Myosin XVIIIA (MYO18A) in Bos taurus

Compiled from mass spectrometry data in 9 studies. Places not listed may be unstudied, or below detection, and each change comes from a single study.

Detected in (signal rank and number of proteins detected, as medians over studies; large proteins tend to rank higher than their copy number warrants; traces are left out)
- arcuate nucleus	no. 440 of 4300 (1 study)
- MDBK cells	no. 430 of 3100 (1 study)
- MDBK cells (Bos taurus with Caprine alphaherpesvirus 1)	no. 470 of 3100 (1 study)
- rumen epithelium	no. 1000 of 3000 (1 study)
- granulosa cells	no. 1300 of 4100 (1 study)
- kidney	no. 1600 of 5200 (1 study)
- blastocyst	no. 1200 of 2000 (1 study)
- peripheral blood lymphocytes	no. 1200 of 1900 (1 study)
- anterior pituitary	no. 1700 of 3800 (1 study)
- myoblasts	no. 2000 of 4800 (1 study)